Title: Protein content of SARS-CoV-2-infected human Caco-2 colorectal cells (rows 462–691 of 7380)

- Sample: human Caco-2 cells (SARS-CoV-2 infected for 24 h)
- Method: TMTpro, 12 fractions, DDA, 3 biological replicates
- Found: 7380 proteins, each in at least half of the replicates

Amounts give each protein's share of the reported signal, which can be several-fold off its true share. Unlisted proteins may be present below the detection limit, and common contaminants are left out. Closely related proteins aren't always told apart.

rank,gene,protein,share (%)
462,CTNNB1,Catenin beta-1,0.05
463,CORO1B,Coronin-1B,0.05
464,EIF4B,Eukaryotic translation initiation factor 4B,0.049
465,RPA1,Replication protein A 70 kDa DNA-binding subunit,0.049
466,GARS1,Glycine--tRNA ligase,0.049
467,PRPF19,Pre-mRNA-processing factor 19,0.049
468,RAD23B,UV excision repair protein RAD23 homolog B,0.049
469,ESYT1,Extended synaptotagmin-1,0.049
470,FUBP1,Far upstream element-binding protein 1,0.049
471,FBL,rRNA 2'-O-methyltransferase fibrillarin,0.049
472,CSDE1,Cold shock domain-containing protein E1,0.049
473,UQCRC2,"Cytochrome b-c1 complex subunit 2, mitochondrial",0.049
474,EIF3I,Eukaryotic translation initiation factor 3 subunit I,0.049
475,RUVBL2,RuvB-like 2,0.048
476,SBDS,Ribosome maturation protein SBDS,0.048
477,UTRN,Utrophin,0.048
478,CCDC6,Coiled-coil domain-containing protein 6,0.048
479,LCP1,Plastin-2,0.048
480,ATP5PD,"ATP synthase peripheral stalk subunit d, mitochondrial",0.048
481,VDAC3,Non-selective voltage-gated ion channel VDAC3,0.048
482,SMC4,Structural maintenance of chromosomes protein 4,0.048
483,USP5,Ubiquitin carboxyl-terminal hydrolase 5,0.048
484,SSRP1,FACT complex subunit SSRP1,0.048
485,RCN1,Reticulocalbin-1,0.047
486,G3BP1,Ras GTPase-activating protein-binding protein 1,0.047
487,S100A10,Protein S100-A10,0.047
488,RPS27A,Ubiquitin-ribosomal protein eS31 fusion protein,0.047
489,LMO7,LIM domain only protein 7,0.047
490,GLO1,Lactoylglutathione lyase,0.047
491,RPS10,Small ribosomal subunit protein eS10,0.047
492,PDHA1,"Pyruvate dehydrogenase E1 component subunit alpha, somatic form, mitochondrial",0.047
493,RPS18,Small ribosomal subunit protein uS13,0.046
494,PSMC2,26S proteasome regulatory subunit 7,0.046
495,SRRT,Serrate RNA effector molecule homolog,0.046
496,MARS1,"Methionine--tRNA ligase, cytoplasmic",0.046
497,DPYSL3,Dihydropyrimidinase-related protein 3,0.046
498,SUPT5H,Transcription elongation factor SPT5,0.046
499,PRPF6,Pre-mRNA-processing factor 6,0.046
500,RBMX,"RNA-binding motif protein, X chromosome",0.046
501,SNRPD2,Small nuclear ribonucleoprotein Sm D2,0.046
502,KIF5B,Kinesin-1 heavy chain,0.046
503,MYH14,Myosin-14,0.046
504,DIAPH1,Protein diaphanous homolog 1,0.045
505,SOD2,"Superoxide dismutase [Mn], mitochondrial",0.045
506,IQGAP2,Ras GTPase-activating-like protein IQGAP2,0.045
507,FARSB,Phenylalanine--tRNA ligase beta subunit,0.045
508,PSMD13,26S proteasome non-ATPase regulatory subunit 13,0.045
509,YARS1,"Tyrosine--tRNA ligase, cytoplasmic",0.045
510,AP1G1,AP-1 complex subunit gamma-1,0.045
511,RTN4,Reticulon-4,0.045
512,RANBP1,Ran-specific GTPase-activating protein,0.045
513,SERBP1,SERPINE1 mRNA-binding protein 1,0.045
514,PYGL,"Glycogen phosphorylase, liver form",0.045
515,RNH1,Ribonuclease inhibitor,0.044
516,DDX46,Probable ATP-dependent RNA helicase DDX46,0.044
517,NME1,Nucleoside diphosphate kinase A,0.044
518,MSH6,DNA mismatch repair protein Msh6,0.044
519,SAMHD1,Deoxynucleoside triphosphate triphosphohydrolase SAMHD1,0.044
520,DPP3,Dipeptidyl peptidase 3,0.044
521,RPL35,Large ribosomal subunit protein uL29,0.044
522,RPL32,Large ribosomal subunit protein eL32,0.044
523,PSMD6,26S proteasome non-ATPase regulatory subunit 6,0.044
524,SEC31A,Protein transport protein Sec31A,0.044
525,NUP205,Nuclear pore complex protein Nup205,0.044
526,RPS5,Small ribosomal subunit protein uS7,0.044
527,IGF2BP3,Insulin-like growth factor 2 mRNA-binding protein 3,0.044
528,HNRNPH1,Heterogeneous nuclear ribonucleoprotein H,0.044
529,IDE,Insulin-degrading enzyme,0.043
530,HNRNPUL2,Heterogeneous nuclear ribonucleoprotein U-like protein 2,0.043
531,PSMC1,26S proteasome regulatory subunit 4,0.043
532,TXN,Thioredoxin,0.043
533,TMED10,Transmembrane emp24 domain-containing protein 10,0.043
534,PUF60,Poly(U)-binding-splicing factor PUF60,0.043
535,RPL37,Large ribosomal subunit protein eL37,0.043
536,EBNA1BP2,Probable rRNA-processing protein EBP2,0.043
537,RPL13,Large ribosomal subunit protein eL13,0.043
538,PSMC5,26S proteasome regulatory subunit 8,0.042
539,PSME2,Proteasome activator complex subunit 2,0.042
540,SAE1,SUMO-activating enzyme subunit 1,0.042
541,ERP29,Endoplasmic reticulum resident protein 29,0.041
542,VAPA,Vesicle-associated membrane protein-associated protein A,0.041
543,MAT2A,S-adenosylmethionine synthase isoform type-2,0.041
544,KIAA1217,Sickle tail protein homolog,0.041
545,PODXL,Podocalyxin,0.041
546,LTA4H,Leukotriene A-4 hydrolase,0.041
547,CDK1,Cyclin-dependent kinase 1,0.041
548,PCBP1,Poly(rC)-binding protein 1,0.041
549,LAMB1,Laminin subunit beta-1,0.041
550,YWHAB,14-3-3 protein beta/alpha,0.041
551,RCC2,Protein RCC2,0.041
552,PLIN3,Perilipin-3,0.041
553,HK1,Hexokinase-1,0.041
554,AIMP1,Aminoacyl tRNA synthase complex-interacting multifunctional protein 1,0.041
555,PYGB,"Glycogen phosphorylase, brain form",0.041
556,RPL11,Large ribosomal subunit protein uL5,0.041
557,HCFC1,Host cell factor 1,0.041
558,LAMA5,Laminin subunit alpha-5,0.041
559,MYO1C,Unconventional myosin-Ic,0.041
560,HEXB,Beta-hexosaminidase subunit beta,0.04
561,SGPL1,Sphingosine-1-phosphate lyase 1,0.04
562,CDV3,Protein CDV3 homolog,0.04
563,SMARCA5,SWI/SNF-related matrix-associated actin-dependent regulator of chromatin subfamily A member 5,0.04
564,PEBP1,Phosphatidylethanolamine-binding protein 1,0.04
565,EIF2S1,Eukaryotic translation initiation factor 2 subunit 1,0.04
566,SRP14,Signal recognition particle 14 kDa protein,0.04
567,AFG3L2,Mitochondrial inner membrane m-AAA protease component AFG3L2,0.04
568,RUVBL1,RuvB-like 1,0.04
569,SNX2,Sorting nexin-2,0.04
570,FSCN1,Fascin,0.04
571,AP1B1,AP-1 complex subunit beta-1,0.04
572,APEX1,DNA repair nuclease/redox regulator APEX1,0.04
573,MACF1,"Microtubule-actin cross-linking factor 1, isoforms 1/2/3/4/5",0.04
574,AGPS,"Alkyldihydroxyacetonephosphate synthase, peroxisomal",0.04
575,RPL31,Large ribosomal subunit protein eL31,0.04
576,SMC2,Structural maintenance of chromosomes protein 2,0.04
577,PDCD11,Protein RRP5 homolog,0.04
578,GPD2,"Glycerol-3-phosphate dehydrogenase, mitochondrial",0.04
579,CDC37,Hsp90 co-chaperone Cdc37,0.039
580,SUGT1,Protein SGT1 homolog,0.039
581,ACIN1,Apoptotic chromatin condensation inducer in the nucleus,0.039
582,LAMC1,Laminin subunit gamma-1,0.039
583,SAFB,Scaffold attachment factor B1,0.039
584,MYL12B,Myosin regulatory light chain 12B,0.039
585,CPNE3,Copine-3,0.039
586,RPL18A,Large ribosomal subunit protein eL20,0.039
587,DBN1,Drebrin,0.039
588,RPL27,Large ribosomal subunit protein eL27,0.039
589,TUBB6,Tubulin beta-6 chain,0.039
590,TOMM40,Mitochondrial import receptor subunit TOM40 homolog,0.038
591,TNPO1,Transportin-1,0.038
592,EIF2S2,Eukaryotic translation initiation factor 2 subunit 2,0.038
593,SSBP1,"Single-stranded DNA-binding protein, mitochondrial",0.038
594,NUP98,Nuclear pore complex protein Nup98-Nup96,0.038
595,SLC25A5,ADP/ATP translocase 2,0.038
596,CALU,Calumenin,0.038
597,ELAVL1,ELAV-like protein 1,0.038
598,SRP72,Signal recognition particle subunit SRP72,0.038
599,QPRT,Nicotinate-nucleotide pyrophosphorylase [carboxylating],0.038
600,HUWE1,E3 ubiquitin-protein ligase HUWE1,0.038
601,PRDX5,"Peroxiredoxin-5, mitochondrial",0.038
602,CLUH,Clustered mitochondria protein homolog,0.038
603,APOE,Apolipoprotein E,0.038
604,ATL3,Atlastin-3,0.038
605,PAFAH1B1,Platelet-activating factor acetylhydrolase IB subunit beta,0.038
606,IPO7,Importin-7,0.038
607,MTREX,Exosome RNA helicase MTR4,0.038
608,COX4I1,"Cytochrome c oxidase subunit 4 isoform 1, mitochondrial",0.037
609,AHSA1,Activator of 90 kDa heat shock protein ATPase homolog 1,0.037
610,ABCD3,ATP-binding cassette sub-family D member 3,0.037
611,CHORDC1,Cysteine and histidine-rich domain-containing protein 1,0.037
612,EPCAM,Epithelial cell adhesion molecule,0.037
613,ABCE1,ATP-binding cassette sub-family E member 1,0.037
614,ANXA11,Annexin A11,0.037
615,TRA2B,Transformer-2 protein homolog beta,0.037
616,PITRM1,"Presequence protease, mitochondrial",0.037
617,MCCC2,"Methylcrotonoyl-CoA carboxylase beta chain, mitochondrial",0.037
618,CYB5B,Cytochrome b5 type B,0.037
619,LONP1,"Lon protease homolog, mitochondrial",0.037
620,FDPS,Farnesyl pyrophosphate synthase,0.037
621,GTPBP4,GTP-binding protein 4,0.037
622,PPM1G,Protein phosphatase 1G,0.036
623,API5,Apoptosis inhibitor 5,0.036
624,EIF5,Eukaryotic translation initiation factor 5,0.036
625,CNP,"2',3'-cyclic-nucleotide 3'-phosphodiesterase",0.036
626,EIF3H,Eukaryotic translation initiation factor 3 subunit H,0.036
627,PSMA1,Proteasome subunit alpha type-1,0.036
628,PSMA6,Proteasome subunit alpha type-6,0.036
629,REEP5,Receptor expression-enhancing protein 5,0.036
630,USO1,General vesicular transport factor p115,0.036
631,TBCA,Tubulin-specific chaperone A,0.036
632,TOP2B,DNA topoisomerase 2-beta,0.036
633,FUBP3,Far upstream element-binding protein 3,0.036
634,HP1BP3,Heterochromatin protein 1-binding protein 3,0.036
635,PSMA2,Proteasome subunit alpha type-2,0.036
636,CDC5L,Cell division cycle 5-like protein,0.036
637,NARS1,"Asparagine--tRNA ligase, cytoplasmic",0.036
638,HNRNPH3,Heterogeneous nuclear ribonucleoprotein H3,0.036
639,ERP44,Endoplasmic reticulum resident protein 44,0.036
640,BIN1,Myc box-dependent-interacting protein 1,0.036
641,TWF1,Twinfilin-1,0.036
642,TMPO,"Lamina-associated polypeptide 2, isoform alpha",0.036
643,HSDL2,Hydroxysteroid dehydrogenase-like protein 2,0.036
644,RPL27A,Large ribosomal subunit protein uL15,0.036
645,PCYOX1,Prenylcysteine oxidase 1,0.036
646,DCXR,L-xylulose reductase,0.036
647,GFM1,"Elongation factor G, mitochondrial",0.036
648,AP2A1,AP-2 complex subunit alpha-1,0.036
649,DDX6,Probable ATP-dependent RNA helicase DDX6,0.036
650,HSD17B12,Very-long-chain 3-oxoacyl-CoA reductase,0.035
651,STMN1,Stathmin,0.035
652,ANXA7,Annexin A7,0.035
653,TOMM34,Mitochondrial import receptor subunit TOM34,0.035
654,LARS1,"Leucine--tRNA ligase, cytoplasmic",0.035
655,NSUN2,RNA cytosine C(5)-methyltransferase NSUN2,0.035
656,CCDC47,PAT complex subunit CCDC47,0.035
657,PAK2,Serine/threonine-protein kinase PAK 2,0.035
658,ARF1,ADP-ribosylation factor 1,0.034
659,GSR,"Glutathione reductase, mitochondrial",0.034
660,NNT,"NAD(P) transhydrogenase, mitochondrial",0.034
661,YWHAG,14-3-3 protein gamma,0.034
662,GOLGB1,Golgin subfamily B member 1,0.034
663,BUB3,Mitotic checkpoint protein BUB3,0.034
664,ARPC4,Actin-related protein 2/3 complex subunit 4,0.034
665,MSH2,DNA mismatch repair protein Msh2,0.034
666,TPD52L2,Tumor protein D54,0.034
667,RPS12,Small ribosomal subunit protein eS12,0.034
668,SCP2,Sterol carrier protein 2,0.034
669,EIF1AX,"Eukaryotic translation initiation factor 1A, X-chromosomal",0.034
670,LAD1,Ladinin-1,0.034
671,SRPRA,Signal recognition particle receptor subunit alpha,0.034
672,RBM25,RNA-binding protein 25,0.034
673,ACSL4,Long-chain-fatty-acid--CoA ligase 4,0.034
674,DSTN,Destrin,0.034
675,SF3A3,Splicing factor 3A subunit 3,0.034
676,UMPS,Uridine 5'-monophosphate synthase,0.033
677,DDX18,ATP-dependent RNA helicase DDX18,0.033
678,SMU1,WD40 repeat-containing protein SMU1,0.033
679,RPS15,Small ribosomal subunit protein uS19,0.033
680,EIF3D,Eukaryotic translation initiation factor 3 subunit D,0.033
681,RPS24,Small ribosomal subunit protein eS24,0.033
682,SRPRB,Signal recognition particle receptor subunit beta,0.033
683,S100A13,Protein S100-A13,0.033
684,ABCB1,ATP-dependent translocase ABCB1,0.033
685,IDH2,"Isocitrate dehydrogenase [NADP], mitochondrial",0.033
686,DNAJC8,DnaJ homolog subfamily C member 8,0.033
687,ACTL6A,Actin-like protein 6A,0.033
688,OAS3,2'-5'-oligoadenylate synthase 3,0.033
689,MGST3,"Glutathione S-transferase 3, mitochondrial",0.033
690,ARPC1B,Actin-related protein 2/3 complex subunit 1B,0.033
691,CAPZB,F-actin-capping protein subunit beta,0.033